LOC100280285 (Pectinesterase), Zea mays

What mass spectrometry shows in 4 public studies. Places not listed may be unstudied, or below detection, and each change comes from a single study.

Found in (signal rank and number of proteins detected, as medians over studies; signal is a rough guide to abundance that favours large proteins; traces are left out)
• leaf [no. 200 of 1500 (1 study)]
• root [no. 590 of 990 (1 study)]

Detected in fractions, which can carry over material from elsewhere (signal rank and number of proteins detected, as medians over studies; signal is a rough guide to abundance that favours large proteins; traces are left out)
• root apoplast, apoplastic fluid [no. 160 of 1200 (1 study)]
• leaf, depleted of abundant proteins [no. 380 of 2100 (1 study)]

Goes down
• PEG osmotic stress vs control in tolerant line, in leaves of popcorn maize seedlings of the osmotic-tolerant inbred line 1824-2: 2-fold (n=3)
• PEG osmotic stress vs control in sensitive line, in leaves of popcorn maize seedlings of the osmotic-sensitive inbred line 1877-3: 2.4-fold (n=3)